Interaction partners of endogenous wild-type SRRM2 in human HEK293T cells: SRRM2-mVenus versus mVenus-alone GFP-nanobody pull-downs

SRRM2 is a large serine/arginine-rich protein that scaffolds nuclear speckles and is a constitutive part of the spliceosome. Here the endogenous SRRM2 gene in HEK293T cells carries an mVenus tag, and the tagged protein was captured with a GFP nanobody under mild lysis conditions. Proteins co-purifying with it were compared by label-free intensity quantification against pull-downs from cells expressing mVenus alone, which reveal background binding to the beads and tag.

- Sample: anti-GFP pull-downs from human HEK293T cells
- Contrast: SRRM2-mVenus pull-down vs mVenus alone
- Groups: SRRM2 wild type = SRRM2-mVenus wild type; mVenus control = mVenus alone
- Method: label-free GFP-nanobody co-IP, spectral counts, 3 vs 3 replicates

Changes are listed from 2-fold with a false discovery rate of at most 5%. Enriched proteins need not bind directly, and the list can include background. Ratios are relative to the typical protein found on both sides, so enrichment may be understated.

Of 814 proteins tested, 16 were enriched.

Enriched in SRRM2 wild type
- SRRM2: 21x, 3/3 agree
- DHX35: 8.8x, 3/3 agree
- CPSF1: 8.7x, 3/3 agree
- PRP4K: 6x, 3/3 agree
- LUC7L2: 6x, 3/3 agree
- GPATCH1: 5.8x, 3/3 agree
- RBBP6: 5.6x, 3/3 agree
- DHX8: 5.6x, 3/3 agree
- SAP18: 5x, 3/3 agree
- SART1: 4.8x, 3/3 agree
- SON: 4.8x, 3/3 agree
- FAM133B/FAM133A: 3.6x, 3/3 agree
- TAF2: 2.7x, 3/3 agree

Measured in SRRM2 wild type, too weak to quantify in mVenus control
- MAGOH: 3/3 replicates
- RBM15: 3/3 replicates
- SRRM1: 3/3 replicates

Besides the bait, the enriched proteins are mostly splicing and speckle factors: the SR-related proteins SRRM1 and SON, the kinase PRP4K, LUC7L2, the spliceosomal helicase DHX8, the tri-snRNP protein SART1, the exon junction complex core protein MAGOH and SAP18, which partners with ACIN1 in the ASAP complex.